Title: Small subunit processome component 20 homolog (UTP20) in Homo sapiens (entries 1 to 239 of 717)

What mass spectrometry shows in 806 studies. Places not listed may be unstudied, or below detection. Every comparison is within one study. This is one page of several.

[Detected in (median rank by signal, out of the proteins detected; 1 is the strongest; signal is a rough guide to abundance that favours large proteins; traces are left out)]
- MEL202 R625G-DEG cells	rank 120 of 7900 (1 study)
- cultured breast cell line	rank 160 of 6900 (1 study)
- NCI-H1568 cells	rank 190 of 7200 (1 study)
- D283 Med cells	rank 230 of 9600 (1 study)
- LM2 cells	rank 220 of 7400 (1 study)
- SNU-C5 cells (Homo sapiens with Escherichia coli)	rank 260 of 9100 (1 study)
- SNU-C5 cells	rank 270 of 8000 (1 study)
- fibroblasts (Homo sapiens with Human betaherpesvirus 5)	rank 250 of 6900 (1 study)
- A549 cells (Homo sapiens with Human adenovirus C serotype 5)	rank 240 of 5600 (1 study)
- MDA-MB-231-LM2 cells	rank 250 of 5600 (1 study)
- KM12L4a cells	rank 280 of 5600 (1 study)
- OCI-Ly1 cells	rank 340 of 7900 (1 study)
- 1BR3-hTERT cells	rank 330 of 7400 (1 study)
- KYSE-270 cells	rank 410 of 8300 (1 study)
- N/TERT-1 keratinocytes	rank 400 of 6900 (1 study)
- GP2d cells	rank 390 of 6200 (1 study)
- cervical squamous cell carcinoma cells	rank 400 of 6300 (1 study)
- giant cell tumor of bone cells	rank 430 of 7000 (1 study)
- RC-K8 cells	rank 470 of 7800 (1 study)
- KM12 cells	rank 400 of 5500 (2 studies, 290 to 520)
- 451Lu cells	rank 340 of 4000 (1 study)
- NALM-6 cells	rank 520 of 8100 (1 study)
- K029A cells	rank 470 of 6600 (1 study)
- Huh7 cells (Homo sapiens with MERS coronavirus)	rank 490 of 6900 (1 study)
- CHP-212 cells	rank 260 of 1900 (1 study)
- ovarian clear cell carcinoma cells	rank 470 of 6100 (1 study)
- Burkitt lymphoma tumor	rank 440 of 4900 (1 study)
- urothelial cells	rank 550 of 7500 (1 study)
- urothelial cells (Homo sapiens with BK polyomavirus)	rank 550 of 7500 (1 study)
- Huh7 cells (Homo sapiens with Severe acute respiratory syndrome coronavirus 2)	rank 570 of 7600 (1 study)
- osteosarcoma cells	rank 550 of 7100 (1 study)
- SK-MEL-239 cells	rank 450 of 4700 (1 study)
- SNU-423 cells	rank 550 of 6600 (1 study)
- A549-hACE2 cells (Homo sapiens with Severe acute respiratory syndrome coronavirus 2)	rank 550 of 6700 (1 study)
- KBM-7 cells	rank 600 of 7500 (1 study)
- A549-hACE2 cells	rank 580 of 6700 (1 study)
- TEX cells	rank 590 of 6800 (1 study)
- HaCaT cells (Homo sapiens with Human alphaherpesvirus 1)	rank 560 of 5800 (1 study)
- embryonic stem cells	rank 630 of 7100 (6 studies, 360 to 3000)
- HFFF-TERT fibroblasts (Homo sapiens with human cytomegalovirus)	rank 580 of 5800 (1 study)
- LNCaP AI cells	rank 640 of 6700 (1 study)
- 1321N1 cells	rank 810 of 11000 (1 study)
- SU.86.86 cells	rank 700 of 7900 (1 study)
- tumor pericytes	rank 600 of 5600 (1 study)
- NCI-H929 cells	rank 740 of 8500 (1 study)
- stem cell-derived cerebral organoids	rank 600 of 5600 (1 study)
- renal proximal tubular epithelial cells	rank 700 of 7500 (1 study)
- Ewing sarcoma xenograft tumors (Homo sapiens with Mus musculus)	rank 610 of 5600 (1 study)
- A549 cells (Homo sapiens with Simian adenovirus Y25 with Severe acute respiratory syndrome coronavirus 2)	rank 660 of 6400 (1 study)
- UM-UC-3 cells	rank 600 of 5200 (1 study)
- 293T cells (Homo sapiens with Severe acute respiratory syndrome coronavirus 2)	rank 730 of 7600 (1 study)
- renal proximal tubular epithelial cells (Homo sapiens with BK polyomavirus)	rank 720 of 7500 (1 study)
- SF188 cells	rank 440 of 2800 (1 study)
- embryoid bodies	rank 720 of 7200 (1 study)
- HFFF-TERT fibroblasts (Homo sapiens with Human betaherpesvirus 5)	rank 710 of 7000 (2 studies, 700 to 710)
- HT-1080 cells	rank 700 of 6600 (4 studies, 530 to 2800)
- Hep3B2.1-7 cells	rank 720 of 6600 (1 study)
- mesangial cells	rank 760 of 6800 (1 study)
- TIG-3 cells	rank 760 of 6700 (1 study)
- cancer cell lines	rank 780 of 6900 (2 studies, 360 to 1200)
- cultured cancer cells	rank 860 of 8300 (1 study)
- A-498 cells	rank 830 of 7400 (1 study)
- THP-1 macrophages (Homo sapiens with Vaccinia virus)	rank 830 of 7200 (1 study)
- JJN-3 cells	rank 910 of 8400 (1 study)
- proximal tubular epithelial cells	rank 790 of 6400 (1 study)
- LPS141 cells	rank 810 of 6600 (1 study)
- pancreatic cancer cells	rank 800 of 6300 (3 studies, 580 to 2100)
- CHME3 cells	rank 620 of 3800 (1 study)
- prostate cancer cells	rank 870 of 7100 (3 studies, 170 to 2700)
- low-grade serous ovarian cancer cells	rank 600 of 3400 (1 study)
- ARPE-19 cells	rank 940 of 8300 (1 study)
- fibroblasts (Homo sapiens with human cytomegalovirus)	rank 840 of 6600 (1 study)
- fibroblasts (Homo sapiens with Murine respirovirus)	rank 890 of 7300 (1 study)
- bladder cancer cell lines	rank 720 of 4900 (1 study)
- Flp-In T-REx 293 cells	rank 960 of 8300 (1 study)
- T2 cells	rank 750 of 4700 (1 study)
- Huh7 cells (Homo sapiens with SARS coronavirus)	rank 890 of 6500 (1 study)
- HL-60 cells	rank 830 of 5500 (4 studies, 350 to 2500)
- SK-N-BE(2) cells (Homo sapiens with Human alphaherpesvirus 3)	rank 850 of 5600 (1 study)
- naive pluripotent stem cells	rank 750 of 4300 (1 study)
- BT-20 cells	rank 1000 of 8100 (1 study)
- HMy2.C1R cells	rank 1000 of 7700 (1 study)
- LS180 cells	rank 1200 of 11000 (1 study)
- iPSC-derived cardiac cells	rank 990 of 6800 (1 study)
- HaCaT cells	rank 1100 of 8400 (3 studies, 500 to 2700)
- HCCLM3 cells	rank 950 of 5800 (1 study)
- A673 cells	rank 960 of 5900 (2 studies, 280 to 1600)
- SK-MEL-28 cells	rank 1100 of 7000 (2 studies, 790 to 1300)
- PLB-985 cells	rank 1000 of 5900 (1 study)
- ML-2 cells	rank 1000 of 5800 (1 study)
- NCI-H2030 cells	rank 1100 of 6200 (1 study)
- RH36 cells	rank 880 of 4300 (1 study)
- iPSC-derived midbrain progenitor cells	rank 1100 of 6700 (1 study)
- KG-1 cells	rank 1100 of 6000 (1 study)
- MCF7 and T47D cells	rank 1200 of 7400 (1 study)
- fibroblasts	rank 1200 of 7000 (4 studies, 730 to 1400)
- KM12C cells	rank 1100 of 6800 (1 study)
- osteoblasts	rank 1200 of 7100 (1 study)
- kidney tubular epithelial cells	rank 1300 of 9200 (1 study)
- SD-1 cells	rank 1100 of 5700 (1 study)
- HFFF2 cells (Homo sapiens with Human betaherpesvirus 5)	rank 1200 of 6800 (1 study)
- A549 cells (Homo sapiens with Influenza B virus)	rank 1000 of 5300 (1 study)
- RKO cells	rank 1100 of 5600 (8 studies, middle half 610 to 1300)
- T-ALL cells	rank 1200 of 7500 (1 study)
- SK-MEL-2 cells	rank 1200 of 6600 (1 study)
- induced pluripotent stem cells	rank 1200 of 7300 (18 studies, middle half 670 to 1800)
- bone marrow mesenchymal stem cells	rank 1100 of 5500 (2 studies, 480 to 1700)
- A549 cells (Homo sapiens with Influenza A virus)	rank 1200 of 7100 (4 studies, 460 to 2600)
- 293T cells	rank 1100 of 5400 (2 studies, 710 to 1400)
- iPS cells	rank 860 of 3400 (5 studies, 600 to 2100)
- SIG-M5 cells	rank 1100 of 5800 (1 study)
- A549 cells	rank 1200 of 6300 (26 studies, middle half 860 to 2100)
- HFFF-TERT fibroblasts	rank 1300 of 6900 (2 studies, 940 to 1600)
- gastric cancer cell lines	rank 1300 of 7500 (1 study)
- Kasumi-1 cells	rank 1100 of 5200 (2 studies, 1000 to 1200)
- LUHMES cells	rank 1100 of 4700 (2 studies, 860 to 1300)
- GAMG cells	rank 1300 of 7000 (2 studies, 1200 to 1400)
- pluripotent stem cells	rank 1200 of 5600 (1 study)
- dermal microvascular endothelial cells	rank 1300 of 6700 (2 studies, 400 to 2100)
- HFFF-TERT fibroblasts (Homo sapiens with Vaccinia virus)	rank 1300 of 6900 (2 studies, 1100 to 1500)
- HEL92.1.7 cells	rank 1200 of 5800 (1 study)
- RD cells	rank 1400 of 7700 (2 studies, 720 to 2000)
- LNCaP cells	rank 1200 of 6000 (7 studies, 460 to 2800)
- NCI-H23 cells	rank 1200 of 5400 (2 studies, 750 to 1600)
- U-87 MG cells	rank 1400 of 7400 (3 studies, 250 to 1700)
- CD4+ CAR-T cells	rank 1100 of 5100 (1 study)
- MDA-MB-468 cells	rank 1300 of 6200 (4 studies, 480 to 2200)
- ME-1 cells	rank 1200 of 5800 (1 study)
- MelJuSo cells	rank 1100 of 5000 (2 studies, 1000 to 1300)
- LS1034 cells	rank 1400 of 7900 (1 study)
- Ewing sarcoma cells	rank 1400 of 7300 (1 study)
- colorectal cancer organoids	rank 1300 of 6300 (2 studies, 1100 to 1500)
- KM12SM cells	rank 1400 of 6700 (1 study)
- KG-1a cells	rank 1300 of 6000 (1 study)
- OV231 cells	rank 1400 of 7200 (1 study)
- EA.hy926 cells	rank 1500 of 7900 (2 studies, 1100 to 1900)
- glioma stem cells	rank 1400 of 7000 (3 studies, 660 to 2000)
- A549-ACE2 cells	rank 1300 of 5700 (3 studies, 600 to 2000)
- HFFF2 cells	rank 1400 of 6700 (1 study)
- foreskin fibroblasts	rank 1500 of 7200 (1 study)
- WM239A cells	rank 1400 of 7200 (1 study)
- HPAC cells	rank 1300 of 6100 (1 study)
- OMM2.3 cells	rank 990 of 3300 (1 study)
- A549-ACE2 cells (Homo sapiens with Severe acute respiratory syndrome coronavirus 2)	rank 1300 of 5700 (3 studies, 610 to 2000)
- SUM159PT cells	rank 1300 of 5600 (5 studies, 300 to 3000)
- MCF10A cells	rank 1500 of 7200 (5 studies, 200 to 2600)
- MIA PaCa-2 cells	rank 1400 of 6100 (9 studies, middle half 630 to 2100)
- RS4;11 cells	rank 1300 of 5800 (1 study)
- OCI-AML5 cells	rank 1300 of 5900 (1 study)
- HAP1 cells	rank 1500 of 7100 (11 studies, middle half 320 to 1900)
- SK-BR-3 cells	rank 1300 of 5600 (3 studies, 220 to 3900)
- MO3.13 cells	rank 880 of 2400 (2 studies, 800 to 970)
- A375 cells	rank 1400 of 6000 (13 studies, middle half 590 to 2000)
- T-REx-293 cells	rank 1500 of 7100 (2 studies, 1200 to 1800)
- Caco-2 cells (Homo sapiens with Severe acute respiratory syndrome coronavirus 2)	rank 1300 of 5200 (3 studies, 990 to 1700)
- Calu-3 cells (Homo sapiens with Severe acute respiratory syndrome coronavirus 2)	rank 1600 of 7400 (4 studies, 420 to 3100)
- UT-7 cells	rank 1400 of 5900 (1 study)
- JeKo-1 cells	rank 1400 of 5500 (1 study)
- EOL-1 cells	rank 1400 of 5900 (1 study)
- OCI-AML2 cells	rank 1300 of 5200 (2 studies, 1300 to 1400)
- Flp-In 293 cells	rank 1600 of 7700 (1 study)
- trophectoderm-like cells	rank 1800 of 8600 (1 study)
- prostate tumor orthograft (Homo sapiens with Mus musculus)	rank 1000 of 3000 (1 study)
- HPNE cells	rank 1400 of 4900 (1 study)
- COR-L24 cells	rank 1800 of 8500 (1 study)
- T24 cells	rank 1500 of 5700 (3 studies, 260 to 2700)
- SW1990 cells	rank 1600 of 7000 (1 study)
- Jurkat cells	rank 1600 of 6500 (13 studies, middle half 1200 to 2300)
- U937 cells	rank 1500 of 5800 (5 studies, 430 to 2300)
- A375R cells	rank 1500 of 5600 (1 study)
- PSN1 cells	rank 1900 of 8900 (1 study)
- urothelial tumoroids	rank 1200 of 3800 (1 study)
- PC-3 cells	rank 1600 of 6400 (9 studies, middle half 1400 to 2600)
- hTERT RPE-1 cells	rank 1800 of 7800 (2 studies, 540 to 3000)
- PEO1 cells	rank 1600 of 6300 (1 study)
- RCC4 cells	rank 1600 of 6300 (1 study)
- SKM-1 cells	rank 1600 of 6000 (1 study)
- ChiPS4 cells	rank 1300 of 3900 (1 study)
- A1847 cells	rank 1400 of 4400 (1 study)
- HEK293T cells (Homo sapiens with Human immunodeficiency virus 1)	rank 600 of 880 (1 study)
- stem cell-derived islets	rank 1400 of 4700 (1 study)
- BLM cells	rank 1800 of 7700 (1 study)
- SKOV3-IP1 cells	rank 1600 of 6300 (1 study)
- A549 cells (Homo sapiens with Severe acute respiratory syndrome coronavirus 2)	rank 1200 of 3600 (3 studies, 350 to 1700)
- H460 cells	rank 1400 of 4800 (2 studies, 880 to 2000)
- HCT-15 cells	rank 1500 of 5400 (1 study)
- LM3 cells	rank 1500 of 5300 (1 study)
- K562 cells	rank 1700 of 6500 (18 studies, middle half 750 to 2000)
- lentoid bodies	rank 2000 of 8700 (1 study)
- liver sinusoidal endothelial cells	rank 1700 of 6800 (1 study)
- NT2-D1 cells	rank 1500 of 4800 (1 study)
- HFF-1 cells (Homo sapiens with Human betaherpesvirus 5)	rank 1500 of 5100 (1 study)
- retinal pigment epithelium	rank 1800 of 7100 (1 study)
- MDA-MB-435 cells	rank 960 of 2000 (1 study)
- mesenchymal stem cells	rank 1800 of 6900 (2 studies, 800 to 2800)
- ES-2 cells	rank 1500 of 4800 (1 study)
- SW480 and SW620 cells	rank 1300 of 3700 (1 study)
- SK-MEL-147 cells	rank 1900 of 8000 (1 study)
- MDA-MB-231 cells	rank 1500 of 4900 (27 studies, middle half 1100 to 2200)
- MRC-5 cells	rank 1500 of 4700 (2 studies, 910 to 2100)
- HepAD38 cells	rank 1400 of 4400 (1 study)
- BE(2)-C cells	rank 1900 of 7400 (1 study)
- HUVEC-CS cells	rank 1700 of 5900 (1 study)
- HMC3 cells	rank 2000 of 8100 (2 studies, 1900 to 2100)
- neuroblastoma cells	rank 1400 of 3800 (1 study)
- NB4 cells	rank 1500 of 4900 (2 studies, 1100 to 2000)
- OCI-AML3 cells	rank 1500 of 4300 (3 studies, 1400 to 1500)
- HEK293 cells	rank 1800 of 6200 (40 studies, middle half 1200 to 2500)
- PL-21 cells	rank 1700 of 5700 (1 study)
- Caco-2 cells	rank 1600 of 5200 (5 studies, 840 to 3100)
- iPSC-derived neural cells	rank 2100 of 8300 (1 study)
- SW620 cells	rank 1800 of 6500 (5 studies, 1100 to 2400)
- MM6 cells	rank 1700 of 5900 (1 study)
- OVCAR-8 cells	rank 1800 of 6300 (2 studies, 700 to 2900)
- U2OS cells	rank 1700 of 5400 (17 studies, middle half 700 to 2500)
- JHOC-5 cells	rank 1900 of 6900 (2 studies, 1800 to 2000)
- Calu-3 cells	rank 2000 of 7400 (2 studies, 800 to 3100)
- ACHN cells	rank 1300 of 3400 (1 study)
- lymphoma cell lines	rank 2200 of 9100 (1 study)
- valve interstitial cells	rank 2000 of 7600 (1 study)
- HEK293T cells	rank 1800 of 5800 (33 studies, middle half 990 to 2100)
- NB1 cells	rank 2100 of 8300 (2 studies, 920 to 3300)
- HCT116 cells	rank 1800 of 5700 (29 studies, middle half 1400 to 2000)
- MRC-5 cells (Homo sapiens with Simian adenovirus Y25 with Severe acute respiratory syndrome coronavirus 2)	rank 1800 of 5900 (1 study)
- induced regulatory T cells	rank 1400 of 3500 (1 study)
- bronchial epithelial cells	rank 1700 of 5500 (1 study)
- SCaBER cells	rank 1700 of 5400 (1 study)
- MEG-01 cells	rank 2000 of 7300 (2 studies, 1300 to 2700)
- TT cells	rank 2100 of 8100 (1 study)
- SET-2 cells	rank 1800 of 5900 (1 study)
- iPSC-derived myoblasts	rank 1800 of 5700 (1 study)
- diffuse intrinsic pontine glioma cells	rank 1200 of 2600 (1 study)
- CD34+ hematopoietic stem/progenitor cells	rank 2000 of 7000 (1 study)
- SW1463 cells	rank 2200 of 8600 (1 study)
- U1 cells (Homo sapiens with Human immunodeficiency virus 1)	rank 1900 of 6400 (1 study)
- RPE1 cells	rank 1700 of 5100 (2 studies, 1600 to 1800)
- MD55A3 cells	rank 2100 of 7700 (1 study)
- SiHa cells (Homo sapiens with Human papillomavirus type 16)	rank 1500 of 3900 (1 study)
- HPAF-II cells	rank 1700 of 4900 (1 study)